sdha-1 Succinate dehydrogenase [ubiquinone] flavoprotein subunit, mitochondrial, Caenorhabditis elegans

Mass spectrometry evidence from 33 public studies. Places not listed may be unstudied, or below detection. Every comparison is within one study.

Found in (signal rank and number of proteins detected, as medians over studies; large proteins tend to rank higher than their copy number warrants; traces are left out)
  dauer larva  #110 of 3100 (1 study)
  larva  #190 of 3300 (1 study)
  young adult  #200 of 3000 (4 studies, 170 to 320)
  whole animal  #260 of 4700 (4 studies, 190 to 360)
  whole organism  #290 of 4100 (6 studies, 150 to 490)
  L4 larva  #280 of 3800 (2 studies, 210 to 360)
  whole body  #380 of 4900 (10 studies, middle half 290 to 420)
  gravid adult  #330 of 3400 (1 study)
  whole body (Caenorhabditis elegans with Salmonella enterica)  #150 of 320 (1 study)
  intestine  #420 of 2100 (1 study)
  adult worm  #550 of 2100 (1 study)
  whole worm  #510 of 1400 (1 study)
  gonad  #1300 of 2500 (1 study)
  embryo  #1300 of 1900 (1 study)

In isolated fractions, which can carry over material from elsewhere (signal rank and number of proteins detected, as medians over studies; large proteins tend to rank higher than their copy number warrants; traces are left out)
  whole-animal lysate, insoluble fraction  #85 of 2700 (1 study)
  whole animal, polysomes  #100 of 2900 (1 study)
  whole animal, insoluble fraction  #160 of 3900 (1 study)
  whole-animal lysate, soluble fraction  #240 of 4000 (1 study)
  L4 larva, mitochondria  #360 of 5900 (1 study)

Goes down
  insoluble protein aggregates from Caenorhabditis elegans | day 6 vs day 0, wild type | 1.8x (n=3)
  whole adult C. elegans worms | day 15 vs day 1 of adulthood, wild type | 1.8x (n=4)

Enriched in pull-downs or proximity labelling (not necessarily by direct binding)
  immunoprecipitates from wild-type Caenorhabditis elegans at day 5 of adulthood | anti-Lys48-linked polyubiquitin IP vs anti-FLAG control IP | 3.1x (n=3)

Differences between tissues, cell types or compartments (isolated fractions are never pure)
  Caenorhabditis elegans | gonad vs intestine, single-worm tissue | 8.2x lower (n=6)
  Caenorhabditis elegans | gonad vs intestine, tissue pooled from five worms | 9.6x lower (n=4)
  Caenorhabditis elegans | gonad vs intestine | 5.4x lower (n=3)